## Oxylipins in serum of wild-type male mice kept at room temperature

Blood was drawn from the tail of adult male wild-type mice housed at room temperature (22 °C) and left to clot before serum was collected. Oxidized fatty-acid mediators (oxylipins) were extracted by solid-phase extraction and measured by targeted LC-MS/MS. These animals are the reference group for a study on whether 12-lipoxygenase in brown fat shapes circulating 12-lipoxygenase products during cold exposure. 12-lipoxygenase oxidizes arachidonic acid to 12-HETE and eicosapentaenoic acid to 12-HEPE.

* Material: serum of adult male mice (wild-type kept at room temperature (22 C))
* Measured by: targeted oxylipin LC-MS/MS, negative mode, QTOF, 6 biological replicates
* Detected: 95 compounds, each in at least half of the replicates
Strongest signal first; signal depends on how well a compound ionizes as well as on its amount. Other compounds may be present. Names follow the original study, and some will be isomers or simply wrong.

Rank	Metabolite	Detected in
1	12-HETE	6/6
2	TXB2	6/6
3	12(13)-EpOME	6/6
4	12,13-DiHOME	6/6
5	12-HEPE	6/6
6	9,10-DiHOME	6/6
7	15-HETrE	6/6
8	9-HODE	6/6
9	13-HODE	6/6
10	13-OxoODE	6/6
11	14-HDHA	6/6
12	9-HETE	6/6
13	11-HETE	6/6
14	13-HOTrE	6/6
15	10-HDHA	6/6
16	17,18-DiHETE	6/6
17	9-HEPE	6/6
18	15-OxoETE	6/6
19	19,20-DiHDPA	6/6
20	15-HETE	6/6
21	4-HDHA	6/6
22	14,15-DiHETrE	6/6
23	8-HDHA	6/6
24	Hepoxilin A3	6/6
25	11-HDHA	6/6
26	5-HETE	6/6
27	8-HETE	6/6
28	19(20)-EpDPE	6/6
29	9-HOTrE	6/6
30	12-OxoETE	6/6
31	13-HDHA	6/6
32	PGE2 or PGD2	6/6
33	16-HDHA	6/6
34	5-HEPE	6/6
35	Tetranor-12-HETE	6/6
36	11-HEPE	6/6
37	20-HDHA	6/6
38	5-OxoETE	6/6
39	11,12-DiHETrE	6/6
40	16(17)-EpDPE	6/6
41	5,6-DiHETrE	6/6
42	8,9-DiHETrE	6/6
43	PGF1a	6/6
44	6-keto-PGF1a	6/6
45	8-HEPE	6/6
46	13,14-dihydro-15-keto-PGE2	6/6
47	8-HETrE	6/6
48	14,15-EET	6/6
49	18-HETE	6/6
50	LTB4	6/6
51	9-OxoODE	3/6
52	18-HEPE	6/6
53	15-HEPE	6/6
54	17(18)-EpETE	6/6
55	14(15)-EpETE	6/6
56	17-HETE	6/6
57	PD1	6/6
58	5-HETrE	6/6
59	7-HDHA	6/6
60	13,14-dihydro-15-keto-PGF2a	6/6
61	RvD2	6/6
62	14,15-DiHETE	5/6
63	12-Oxo-LTB4	3/6
64	PGF2a	6/6
65	13,14-Dihydro-15-keto-PGA2	6/6
66	13,14-dihydro-15-keto-PGD2	6/6
67	11beta-PGF2a or PGF2b	6/6
68	PGE1 or PGD1	6/6
69	RvD1	4/6
70	5,6-DiHETE	4/6
71	8-iso-PGF2a	6/6
72	17-HDHA	5/6
73	5-iPF2a-VI	6/6
74	PGD2	6/6
75	LXB4	5/6
76	delta12-PGJ2	5/6
77	15-Deoxy-PGD2	6/6
78	PGB2	5/6
79	15-Deoxy-PGJ2	5/6
80	11,12-EET	5/6
81	15-keto-PGF2a	6/6
82	PGA2 or PGJ2	5/6
83	LXA4	5/6
84	13,14-dihydro-PGE1	4/6
85	6,15-diketo-13,14-dihydro-PGF1a	5/6
86	16-HETE	4/6
87	20-carboxy-LTB4	3/6
88	Bicyclo-PGE2	4/6
89	TXB3	5/6
90	PGA1	4/6
91	20-HETE	3/6
92	19-hydroxy-PGF2a or 20-hydroxy-PGF2a	3/6
93	PGD3 or PGE3	3/6
94	LTD4	3/6
95	Maresin 1	3/6

Linoleic acid metabolites (12(13)-EpOME, 12,13-DiHOME and 9,10-DiHOME, as well as 9- and 13-HODE) also rank high; 12,13-DiHOME is a known brown-fat-associated lipid.